Title: KDM4C Lysine-specific demethylase 4C, Homo sapiens

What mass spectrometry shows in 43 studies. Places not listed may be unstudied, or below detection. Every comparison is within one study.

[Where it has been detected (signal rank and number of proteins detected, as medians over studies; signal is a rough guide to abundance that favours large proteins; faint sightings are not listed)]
SW1463 cells — no. 1700 of 8600 (1 study)
K029A cells — no. 3300 of 6300 (1 study)
naive pluripotent stem cells — no. 2800 of 4300 (1 study)
Jurkat cells — no. 3800 of 7700 (1 study)
KM12 cells — no. 3800 of 6700 (1 study)
THP-1 macrophages — no. 3900 of 7100 (1 study)
trophectoderm-like cells — no. 4400 of 8600 (1 study)
THP-1 macrophages (Homo sapiens with Vaccinia virus) — no. 4100 of 7200 (1 study)
OCI-Ly1 cells — no. 4300 of 7900 (1 study)
induced pluripotent stem cells — no. 4700 of 7900 (2 studies, 4400 to 5000)
RC-K8 cells — no. 4800 of 7800 (1 study)
JJN-3 cells — no. 5100 of 8400 (1 study)
Merkel cell carcinoma xenograft tumor (Homo sapiens with Mus musculus) — no. 6000 of 11000 (1 study)
NCI-H929 cells — no. 5300 of 8500 (1 study)
NALM-6 cells — no. 5500 of 8100 (1 study)
Huh7 cells — no. 6700 of 11000 (1 study)
LS180 cells — no. 7000 of 11000 (1 study)
NCI-H660 cells — no. 6600 of 9500 (1 study)
HCT116 cells — no. 7300 of 11000 (1 study)

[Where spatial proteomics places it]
nucleus — NCI-H1568 cells, NCI-H1975 cells, NCI-H2009 cells, NCI-H727 cells

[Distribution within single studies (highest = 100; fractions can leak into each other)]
HCC1954 cells 100, HCC70 cells 73, HCC1569 cells 54, BT-549 cells 52, down to HCC1937 cells 34
HCC2157 cells 100, HCC1599 cells 63, BT-549 cells 61, MDA-MB-453 cells 48, down to MDA-MB-231 cells 40
BE-13 cells 100, PEER cells 93, COG-LL-319h cells 91, HPB-ALL cells 87, down to Jurkat cells 43

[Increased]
EBV infection (4 days) vs uninfected, in primary B cells isolated from human peripheral blood and cultured: 1.7-fold (n=3)
EBV infection (7 days) vs uninfected, in primary B cells isolated from human peripheral blood and cultured: 2-fold (n=3)
EBV infection (14 days) vs uninfected, in primary B cells isolated from human peripheral blood and cultured: 1.7-fold (n=3)
auxin-induced UPF1 depletion (12 h) vs DMSO, in human HCT116 cells with auxin-inducible degron-tagged UPF1: 1.9-fold (n=3)
auxin-induced UPF1 depletion (15 h) vs DMSO, in human HCT116 cells with auxin-inducible degron-tagged UPF1: 2.7-fold (n=5)
auxin-induced UPF1 depletion (24 h) vs DMSO, in human HCT116 cells with auxin-inducible degron-tagged UPF1: 1.8-fold (n=4)
MLN4924 (2 µM, 24 h) vs DMSO, in human HEK293T cells: 1.6-fold (n=3)
RSL3 vs vehicle (DMSO), in human HT-1080 fibrosarcoma cells: 1.4-fold (n=3)
8 uM Bortezomib (4 h) vs untreated, senescent cells, in human IMR90 lung fibroblasts: quantified only in Senescent + Bortezomib (n=4)
day 1 vs day 0 of neuronal differentiation, in H9 human embryonic stem cells differentiating into induced neurons by NGN2 induction: 1.7-fold (n=2)
day 2 vs day 0 of neuronal differentiation, in H9 human embryonic stem cells differentiating into induced neurons by NGN2 induction: 3.1-fold (n=2)
day 4 vs day 0 of neuronal differentiation, in H9 human embryonic stem cells differentiating into induced neurons by NGN2 induction: 3-fold (n=2)
day 6 vs day 0 of neuronal differentiation, in H9 human embryonic stem cells differentiating into induced neurons by NGN2 induction: 2.4-fold (n=2); this study has 3 more such comparisons
day 3 of neuronal differentiation vs undifferentiated iPSCs, in human KOLF2.1J iPSCs differentiated into neurons in culture: 1.7-fold (n=5)
day 7 of neuronal differentiation vs undifferentiated iPSCs, in human KOLF2.1J iPSCs differentiated into neurons in culture: 2.2-fold (n=5)
day 10 of neuronal differentiation vs undifferentiated iPSCs, in human KOLF2.1J iPSCs differentiated into neurons in culture: 2.5-fold (n=5)
day 14 of neuronal differentiation vs undifferentiated iPSCs, in human KOLF2.1J iPSCs differentiated into neurons in culture: 3.8-fold (n=5); this study has 2 more such comparisons
imatinib-resistant ImR vs parental K562, both drug-free, in human K562 chronic myeloid leukemia cells and their imatinib-resistant derivative ImR: 1.5-fold (n=4)
large cell neuroendocrine carcinoma vs adenocarcinoma, in early-stage non-small cell lung cancer tumours: 1.7-fold (n=10)
DNMT3L knockout vs wild type, in chromatin-enriched fraction of human H9 naive pluripotent stem cells: 1.6-fold (n=3)
differentiation for 10 days vs undifferentiated, wild type, in human SH-SY5Y neuroblastoma cells: quantified only in WT differentiated 10 (n=3)
hypoxia vs normoxia, both at pH 7.4, in human SW1222 colorectal cancer cells: 2.4-fold (n=3)
hypoxia vs normoxia, both at pH 6.4, in human SW1222 colorectal cancer cells: 1.9-fold (n=3)

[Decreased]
IMT1 (96 h) vs untreated, in cultured human cancer cells: 2-fold (n=5)
interferon gamma (600 ng/ml, 48 h) vs DMSO vehicle control, in colorectal cancer patient-derived organoid cells expanded in culture: 2.2-fold (n=3)
covalent PIN1 inhibitor CL41 vs DMSO, in cultured human cells: 1.4-fold (n=2)
CB039 (24 h) vs DMSO, in human HCT-116 colon cancer cells: 1.7-fold (n=4)
KRAS G13D vs wild-type KRAS expression, in human HEK293 Flp-In T-REx cells with tetracycline-induced KRAS-APEX2 fusion: 2-fold (n=3)
doxycycline-induced AFG3L2 E408Q vs uninduced (DMSO), in human HEK cells with inducible His-tagged AFG3L2: 1.7-fold (n=5)
NCGC-6782 (1 µM, 24 h) vs DMSO, in human HT-1080 cells: 5.2-fold (n=4)
MALAT1 knockdown vs negative control, in human LM3 hepatocellular carcinoma cells: quantified only in control (n=3)
12 h after enzymatic dissociation vs undissociated monolayer, in human induced pluripotent stem cell-derived retinal pigment epithelium monolayers: 2.2-fold (n=3)
48 h after enzymatic dissociation vs undissociated monolayer, in human induced pluripotent stem cell-derived retinal pigment epithelium monolayers: 2-fold (n=3)
CTCF degradation by IAA (12 h) vs untreated, in human SEM B-cell acute lymphoblastic leukemia cells carrying an auxin-inducible degron on CTCF: 1.6-fold (n=3)
CTCF degradation by IAA (24 h) vs untreated, in human SEM B-cell acute lymphoblastic leukemia cells carrying an auxin-inducible degron on CTCF: 2-fold (n=3)
CTCF degradation by IAA (48 h) vs untreated, in human SEM B-cell acute lymphoblastic leukemia cells carrying an auxin-inducible degron on CTCF: 2.1-fold (n=3)
temozolomide for 3 days vs untreated, in human U251 glioblastoma cells under continuous temozolomide treatment: 1.5-fold (n=5)
temozolomide for 6 days vs untreated, in human U251 glioblastoma cells under continuous temozolomide treatment: 1.9-fold (n=5)
temozolomide for 10 days vs untreated, in human U251 glioblastoma cells under continuous temozolomide treatment: 1.5-fold (n=5)

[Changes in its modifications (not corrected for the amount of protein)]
S559 phosphorylation (Q9H3R0): YBX1 shRNA knockdown vs non-targeting shRNA, in human HEL erythroleukemia cells carrying JAK2 V617F: 33-fold lower (n=4)